WDR74 – WD repeat-containing protein 74 in Homo sapiens [Q6RFH5] (entries 1 to 291 of 583)

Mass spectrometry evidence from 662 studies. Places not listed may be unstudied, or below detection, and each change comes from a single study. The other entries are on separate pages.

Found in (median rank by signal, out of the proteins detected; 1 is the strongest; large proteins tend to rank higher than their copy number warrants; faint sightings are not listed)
• intrahepatic cholangiocarcinoma cell lines — #410 of 2700 (1 study)
• SNU-423 cells — #860 of 6600 (1 study)
• Hep3B2.1-7 cells — #1000 of 6600 (1 study)
• blastocyst — #1000 of 5800 (1 study)
• HEL cells — #1200 of 5500 (1 study)
• KM12 cells — #1400 of 6700 (1 study)
• Flp-In 293 cells — #1500 of 7700 (1 study)
• KYSE-270 cells — #1600 of 8300 (1 study)
• SW480 and SW620 cells — #1100 of 3700 (1 study)
• Flp-In T-REx 293 cells — #1700 of 8300 (1 study)
• MDA-MB-435 cells — #830 of 2000 (1 study)
• Kasumi-1 cells — #1400 of 5200 (2 studies, 1000 to 1700)
• RS4;11 cells — #1400 of 5800 (1 study)
• SW620 cells — #1500 of 6500 (5 studies, 1400 to 3100)
• H460 cells — #1600 of 6500 (1 study)
• PSN1 cells — #1900 of 8900 (1 study)
• LP-1 cells — #1800 of 8100 (1 study)
• OPM-2 cells — #1800 of 8100 (1 study)
• PEO1 cells — #1600 of 6300 (1 study)
• SU.86.86 cells — #1900 of 7900 (1 study)
• CD4+ T cells — #1800 of 7700 (2 studies, 890 to 2800)
• D283 Med cells — #2100 of 9600 (1 study)
• SK-MEL-2 cells — #1700 of 6600 (1 study)
• 1411H cells — #980 of 2100 (1 study)
• KG-1a cells — #1700 of 6000 (1 study)
• RCC4 cells — #1800 of 6300 (1 study)
• MEG-01 cells — #1900 of 7300 (2 studies, 1800 to 2000)
• SK-MEL-239 cells — #1500 of 4700 (1 study)
• 1321N1 cells — #2300 of 11000 (1 study)
• colon cancer cells — #1800 of 6100 (1 study)
• TEX cells — #1900 of 6800 (1 study)
• JeKo-1 cells — #1700 of 5500 (1 study)
• KG-1 cells — #1800 of 6000 (1 study)
• HCT116 cells — #1700 of 5400 (32 studies, middle half 1400 to 2100)
• PLB-985 cells — #1800 of 5900 (1 study)
• imBMEP-A cells — #1400 of 3500 (1 study)
• JJN-3 cells — #2100 of 8400 (1 study)
• OE33 cells — #1700 of 5500 (1 study)
• pancreatic cancer cells — #1800 of 6300 (3 studies, 1400 to 3100)
• LS180 cells — #2400 of 11000 (1 study)
• SK-MEL-147 cells — #2100 of 8000 (1 study)
• BLM cells — #2100 of 7700 (1 study)
• OCI-AML5 cells — #1800 of 5900 (1 study)
• RPMI-8226 cells — #1900 of 6200 (2 studies, 1400 to 2400)
• OV231 cells — #2000 of 7200 (1 study)
• MO3.13 cells — #1400 of 3200 (1 study)
• NB4 cells — #1900 of 6000 (1 study)
• SNU-C5 cells (Homo sapiens with Escherichia coli) — #2300 of 9100 (1 study)
• SK-N-BE(2) cells (Homo sapiens with Human alphaherpesvirus 3) — #1800 of 5600 (1 study)
• trophectoderm-like cells — #2300 of 8600 (1 study)
• NCH82 cells — #1300 of 2600 (1 study)
• MD55A3 cells — #2200 of 7700 (1 study)
• HEK293 Flp-In cells — #2300 of 8400 (1 study)
• NCI-H929 cells — #2300 of 8500 (1 study)
• HBLAK cells — #1200 of 2400 (1 study)
• KBM-7 cells — #2200 of 7500 (1 study)
• HSC-6 cells — #1400 of 3200 (1 study)
• K562 cells — #2000 of 6100 (21 studies, middle half 1400 to 2700)
• Jurkat cells — #1800 of 5000 (16 studies, middle half 1500 to 2400)
• SK-MEL-28 cells — #2700 of 11000 (1 study)
• HMC3 cells — #2300 of 8100 (2 studies, 2000 to 2600)
• naive pluripotent stem cells — #1700 of 4300 (1 study)
• SNU-C5 cells — #2300 of 8000 (1 study)
• TIG-3 cells — #2100 of 6700 (1 study)
• OCI-AML2 cells — #1900 of 5200 (2 studies, 1400 to 2400)
• SK-N-BE(2) cells — #2000 of 5600 (1 study)
• NT2 cells — #2000 of 6100 (2 studies, 1500 to 2600)
• A375R cells — #2000 of 5600 (1 study)
• cultured breast cell line — #2200 of 6900 (1 study)
• RD cells — #2300 of 7700 (2 studies, 1900 to 2700)
• OCI cells — #1400 of 2900 (1 study)
• OECM-1 cells — #2200 of 6700 (1 study)
• HUVEC-CS cells — #2100 of 5900 (1 study)
• K029A cells — #2200 of 6600 (1 study)
• SK-HEP-1 cells — #1600 of 3600 (1 study)
• SEM cells — #2400 of 8100 (1 study)
• HT-1080 cells — #2200 of 6600 (4 studies, 2000 to 2300)
• H1299 cells — #2100 of 5900 (2 studies, 1800 to 2400)
• induced pluripotent stem cells — #2400 of 7800 (13 studies, middle half 2100 to 3000)
• stem cell-derived cerebral organoids — #2000 of 5600 (1 study)
• Ramos cells — #2000 of 5500 (4 studies, 1500 to 3000)
• HL-60 cells — #2000 of 5500 (4 studies, 1000 to 2700)
• Huh7 cells — #2300 of 7300 (10 studies, middle half 1600 to 2800)
• 22Rv1 cells — #2000 of 5100 (6 studies, 1200 to 3500)
• VM-Cub-1 cells — #1400 of 2400 (1 study)
• U937 cells — #2000 of 5400 (6 studies, 1200 to 2900)
• gastric cancer cell lines — #2400 of 7500 (1 study)
• SIG-M5 cells — #2200 of 5800 (1 study)
• RMG-1 cells — #1400 of 2500 (1 study)
• MV4-11 cells — #2300 of 6700 (5 studies, 1700 to 4200)
• SW1463 cells — #2600 of 8600 (1 study)
• HAP1 cells — #2400 of 7100 (10 studies, middle half 2000 to 2900)
• HaCaT cells — #2000 of 4900 (6 studies, 1200 to 3400)
• A431 cells — #2500 of 8000 (2 studies, 1700 to 3400)
• UT-7 cells — #2200 of 5900 (1 study)
• CaOV3 cells — #2000 of 5000 (1 study)
• OVCAR-3 cells — #2700 of 8700 (2 studies, 2600 to 2800)
• HT-29 cells — #2500 of 7100 (6 studies, 1800 to 3700)
• HEL92.1.7 cells — #2200 of 5800 (1 study)
• ES-2 cells — #2000 of 4800 (1 study)
• BE(2)-C cells — #2500 of 7400 (1 study)
• JSQ-3 cells — #1700 of 3300 (1 study)
• head and neck squamous cell carcinoma tumor — #2800 of 9200 (1 study)
• ML-2 cells — #2200 of 5800 (1 study)
• RH36 cells — #1900 of 4300 (1 study)
• SW480 cells — #2500 of 6900 (7 studies, 1500 to 3400)
• ME-1 cells — #2300 of 5800 (1 study)
• MM6 cells — #2300 of 5900 (1 study)
• SCC-25 cells — #1700 of 3300 (1 study)
• MOLT-4 cells — #2200 of 5600 (2 studies, 2200 to 2300)
• U1 cells (Homo sapiens with Human immunodeficiency virus 1) — #2400 of 6400 (1 study)
• T-REx-293 cells — #2500 of 7100 (2 studies, 2300 to 2800)
• Calu-3 cells — #2600 of 7400 (2 studies, 2500 to 2700)
• SD-1 cells — #2300 of 5700 (1 study)
• PEER cells — #1800 of 3400 (1 study)
• low-grade serous ovarian carcinoma cell lines — #2200 of 5500 (1 study)
• embryonic stem cells — #2600 of 7100 (6 studies, 1300 to 3900)
• Huh7 cells (Homo sapiens with MERS coronavirus) — #2500 of 6900 (1 study)
• A375 cells — #2400 of 6100 (11 studies, middle half 2000 to 2700)
• NIH:OVCAR-3 cells — #2200 of 4900 (1 study)
• 451Lu cells — #1900 of 4000 (1 study)
• prostate cancer cells — #2600 of 7100 (3 studies, 990 to 2700)
• EA.hy926 cells — #2700 of 7900 (2 studies, 2600 to 2800)
• UM-UC-3 cells — #2200 of 5200 (1 study)
• PL-21 cells — #2300 of 5700 (1 study)
• umbilical vein endothelial cells — #2400 of 5900 (2 studies, 2000 to 2800)
• LN-229 cells — #1700 of 2900 (1 study)
• neural progenitor cells — #2700 of 7500 (2 studies, 2600 to 2800)
• HD-MB03 cells — #2100 of 4300 (2 studies, 1500 to 2600)
• MDA-MB-231 cells — #2300 of 5600 (24 studies, middle half 2000 to 2900)
• luminal progenitor cells — #2400 of 5800 (1 study)
• SQ20B cells — #1800 of 3200 (1 study)
• mobilized peripheral blood CD34+ cells — #2900 of 8300 (1 study)
• SK-OV-3 cells — #2100 of 4400 (2 studies, 1600 to 2500)
• MDA-MB-231-LM2 cells — #2300 of 5600 (1 study)
• EBC-1 cells — #2600 of 7100 (1 study)
• MCF10A cells — #2600 of 6800 (6 studies, 2300 to 3400)
• proximal tubular epithelial cells — #2500 of 6400 (1 study)
• HepG2 cells — #2600 of 6700 (17 studies, middle half 2400 to 3300)
• MOLM-13 cells — #2400 of 5800 (3 studies, 770 to 2600)
• NCI-H1975 cells — #2800 of 7900 (1 study)
• HCCLM3 cells — #2400 of 5800 (1 study)
• RKO cells — #2400 of 5900 (7 studies, 1300 to 2800)
• HEK293T cells — #2600 of 6700 (24 studies, middle half 2100 to 3100)
• iPSC-derived neurons — #2600 of 6900 (3 studies, 2200 to 2700)
• OCI-Ly1 cells — #2800 of 7900 (1 study)
• P12-ICHIKAWA cells — #1800 of 3300 (1 study)
• DAOY cells — #2500 of 5900 (2 studies, 2000 to 2900)
• MOLT-16 cells — #1800 of 3400 (1 study)
• MM.1S cells — #2400 of 5900 (7 studies, 2000 to 3300)
• Hs 578T cells — #2400 of 5600 (2 studies, 2200 to 2600)
• AsPC-1 cells — #2600 of 6700 (1 study)
• leukemic stem/progenitor cells — #2900 of 7800 (1 study)
• KMS-34 cells — #2200 of 4700 (1 study)
• HEK293 cells — #2700 of 7100 (30 studies, middle half 2200 to 3100)
• SUM159PT cells — #2400 of 5600 (5 studies, 820 to 3100)
• SK-N-BE(2)-C cells — #2200 of 4700 (1 study)
• MEL202 R625G-DEG cells — #2900 of 7900 (1 study)
• hematopoietic stem cells — #1900 of 3500 (1 study)
• NALM-6 cells — #3000 of 8100 (1 study)
• HepAD38 cells — #2200 of 4400 (1 study)
• triple-negative breast cancer cells — #1600 of 2300 (1 study)
• cultured cancer cells — #3000 of 8300 (1 study)
• Calu-3 cells (Homo sapiens with Severe acute respiratory syndrome coronavirus 2) — #2800 of 7400 (3 studies, 2700 to 3900)
• NCI-H660 cells — #3200 of 9500 (1 study)
• fibroblasts — #2800 of 7200 (2 studies, 2000 to 3600)
• U2OS cells — #2600 of 6400 (11 studies, middle half 2300 to 3200)
• A431/CCKBR cells — #2000 of 3500 (1 study)
• HEK293T cells (Homo sapiens with Severe acute respiratory syndrome coronavirus 2) — #2400 of 5200 (1 study)
• PC-3 cells — #2800 of 7000 (6 studies, 2100 to 3000)
• IGROV1 cells — #2400 of 5200 (1 study)
• A549 cells (Homo sapiens with Influenza A virus) — #2800 of 7100 (4 studies, 2300 to 3200)
• MDA-MB-468 cells — #2600 of 6200 (4 studies, 2200 to 3000)
• U-87 MG cells — #3000 of 7900 (2 studies, 2700 to 3200)
• HPB-ALL cells — #1900 of 3200 (1 study)
• T24 cells — #2900 of 7700 (2 studies, 2700 to 3200)
• EOL-1 cells — #2600 of 5900 (1 study)
• Mono-Mac-6 cells — #2600 of 6000 (1 study)
• neuroblastoma cells — #2100 of 3800 (1 study)
• NCI-H1568 cells — #2800 of 7200 (1 study)
• THP-1 cells (Homo sapiens with Semliki Forest virus) — #2400 of 4900 (1 study)
• CuFi-5 cells — #2000 of 3700 (1 study)
• WM-266-4 cells — #1700 of 2500 (1 study)
• AML cells — #2600 of 5800 (4 studies, 2100 to 3300)
• CCRF-CEM cells — #2100 of 3600 (1 study)
• acute myeloid leukemia cells — #2200 of 4300 (1 study)
• renal proximal tubular epithelial cells (Homo sapiens with BK polyomavirus) — #3000 of 7500 (1 study)
• MelJuSo cells — #2400 of 5000 (2 studies, 1600 to 3200)
• hESC-derived organoids — #2900 of 7200 (1 study)
• keratinocytes — #2300 of 4600 (2 studies, 1900 to 2700)
• HMy2.C1R cells — #3000 of 7700 (1 study)
• LM2 cells — #3000 of 7400 (1 study)
• renal proximal tubular epithelial cells — #3000 of 7500 (1 study)
• 293T cells — #3000 of 7600 (1 study)
• DLD-1 cells — #2200 of 4200 (8 studies, middle half 1900 to 2600)
• 293T cells (Homo sapiens with Severe acute respiratory syndrome coronavirus 2) — #3000 of 7600 (1 study)
• NLF cells — #2100 of 3600 (1 study)
• OCI-AML3 cells — #2300 of 4300 (3 studies, 1800 to 2500)
• prostate tumor orthograft (Homo sapiens with Mus musculus) — #1900 of 3000 (1 study)
• A549 cells — #2800 of 6400 (23 studies, middle half 2300 to 3300)
• T-ALL cells — #3000 of 7500 (1 study)
• A549 cells (Homo sapiens with Human adenovirus C serotype 5) — #2600 of 5600 (1 study)
• LS174T cells — #2400 of 4700 (2 studies, 2000 to 2900)
• BJ-5ta cells — #2800 of 6400 (1 study)
• GP2d cells — #2900 of 6700 (1 study)
• LPS141 cells — #2900 of 6600 (1 study)
• KARPAS-45 cells — #2100 of 3400 (1 study)
• cancer cell lines — #3000 of 6900 (2 studies, 1900 to 4000)
• urothelial cells — #3100 of 7500 (1 study)
• MIA PaCa-2 cells — #2800 of 6100 (8 studies, middle half 2000 to 2900)
• Huh7 cells (Homo sapiens with Severe acute respiratory syndrome coronavirus 2) — #2700 of 5900 (2 studies, 2700 to 2800)
• A549 cells (Homo sapiens with Severe acute respiratory syndrome coronavirus 2) — #2400 of 4500 (3 studies, 740 to 2900)
• JHOC-5 cells — #3000 of 6900 (2 studies, 2200 to 3700)
• H441 cells — #3200 of 7700 (2 studies, 2800 to 3500)
• SKM-1 cells — #2800 of 6000 (1 study)
• CD8+ CAR-T cells — #2900 of 6400 (1 study)
• SET-2 cells — #2800 of 5900 (1 study)
• U251 cells — #2900 of 6600 (2 studies, 2100 to 3700)
• osteosarcoma cells — #3000 of 7100 (1 study)
• NBL-S cells — #2300 of 3900 (1 study)
• giant cell tumor of bone cells — #3000 of 7000 (1 study)
• urothelial cells (Homo sapiens with BK polyomavirus) — #3200 of 7500 (1 study)
• bone marrow plasma cells — #2600 of 4900 (2 studies, 2500 to 2700)
• GAMG cells — #3000 of 7000 (2 studies, 2900 to 3200)
• AMO-1 cells — #2300 of 3900 (2 studies, 1600 to 3000)
• Panc 10.05 cells — #2700 of 5500 (1 study)
• SUP-T1 cells — #2000 of 3100 (1 study)
• embryoid bodies — #3100 of 7200 (1 study)
• A549-ACE2 cells — #2800 of 5700 (3 studies, 2600 to 3100)
• SCC61 cells — #2100 of 3300 (1 study)
• SK-BR-3 cells — #2800 of 5700 (2 studies, 2400 to 3100)
• H9 embryonic stem cells — #2500 of 4600 (1 study)
• SW48 cells — #2200 of 3400 (1 study)
• OVCAR-8 cells — #3000 of 6300 (2 studies, 2400 to 3500)
• N/TERT-1 keratinocytes — #3100 of 6900 (1 study)
• SKOV3-IP1 cells — #3000 of 6300 (1 study)
• iPSC-derived cardiomyocytes — #3000 of 6500 (3 studies, 2800 to 4000)
• cholangiocytes — #3200 of 7500 (1 study)
• BT-474 cells — #3300 of 7700 (2 studies, 3000 to 3500)
• ECRF24 cells — #2100 of 3300 (1 study)
• DKFZ-BT66 cells — #2800 of 5700 (1 study)
• MCF7 cells — #3000 of 6600 (13 studies, middle half 2700 to 3600)
• C-28/I2 cells — #2300 of 3800 (1 study)
• Huh7 cells (Homo sapiens with SARS coronavirus) — #3000 of 6500 (1 study)
• HBEC3-KT cells — #2600 of 4600 (1 study)
• LM3 cells — #2700 of 5300 (1 study)
• Caco-2 cells — #3100 of 6800 (3 studies, 2500 to 3900)
• fibroblasts (Homo sapiens with Human betaherpesvirus 5) — #3100 of 6900 (1 study)
• EGI-1 cells — #2900 of 5800 (1 study)
• iPSC-derived endothelial cells — #3100 of 6700 (1 study)
• A549-ACE2 cells (Homo sapiens with Severe acute respiratory syndrome coronavirus 2) — #2900 of 5700 (3 studies, 2900 to 3000)
• T cells — #2400 of 4000 (3 studies, 1600 to 3400)
• COR-L24 cells — #3500 of 8500 (1 study)
• ALL-SIL cells — #2200 of 3300 (1 study)
• WPMY-1 cells — #2100 of 3100 (1 study)
• Burkitt lymphoma tumor — #2700 of 4900 (1 study)
• LS1034 cells — #3400 of 7900 (1 study)
• hTERT RPE-1 cells — #3200 of 7100 (3 studies, 1700 to 3500)
• naive T cells — #2800 of 5400 (1 study)
• RC-K8 cells — #3400 of 7800 (1 study)
• AC16 cells (Homo sapiens with Severe acute respiratory syndrome coronavirus 2) — #2600 of 4400 (1 study)
• AGS cells — #3100 of 6400 (2 studies, 3000 to 3200)
• urothelial tumor cells — #2400 of 3700 (1 study)
• DU145 cells — #3100 of 6200 (2 studies, 3000 to 3200)
• A549-hACE2 cells (Homo sapiens with Severe acute respiratory syndrome coronavirus 2) — #3200 of 6700 (1 study)
• LNCaP cells — #3200 of 6500 (4 studies, 2200 to 3600)
• A549-ACE2 cells (Homo sapiens with Severe acute respiratory syndrome-related coronavirus) — #3000 of 5700 (1 study)
• VL-17A cells — #3100 of 6100 (1 study)
• HSB-2 cells — #2300 of 3300 (1 study)
• SH-SY5Y cells — #3400 of 7500 (12 studies, middle half 3100 to 4100)
• cervical squamous cell carcinoma cells — #3200 of 6300 (1 study)
• A1847 cells — #2600 of 4400 (1 study)
• ovarian clear cell carcinoma cells — #3100 of 6100 (1 study)
• T47D cells — #3100 of 5900 (3 studies, 3100 to 4300)
• dermal microvascular endothelial cells — #3300 of 6700 (2 studies, 2800 to 3800)
• glioma stem cells — #3400 of 7000 (3 studies, 2500 to 5600)
• ERα-CALUX cells — #2800 of 4700 (1 study)
• NCI-H2030 cells — #3000 of 5600 (2 studies, 2600 to 3400)
• memory T cells — #3000 of 5500 (1 study)
• HUVEC — #3500 of 7500 (4 studies, 2900 to 4500)
• MFM223 and MDA-MB-231 cells — #3400 of 6900 (1 study)
• HCT-15 cells — #3100 of 5900 (2 studies, 2900 to 3300)
• Panc-1 cells — #3300 of 6600 (5 studies, 2400 to 3600)
• A2780 cells — #3500 of 7300 (3 studies, 3300 to 3700)
• Caki-1 cells — #2300 of 3400 (1 study)
• THP-1 cells — #3100 of 5900 (12 studies, middle half 2600 to 3400)
• C3A cells — #2400 of 3400 (1 study)
• A549-hACE2 cells — #3300 of 6700 (1 study)
• OVSAHO cells — #2900 of 5000 (1 study)
• H4 cells — #2900 of 5100 (1 study)
• OV81.2 cells — #3500 of 7200 (1 study)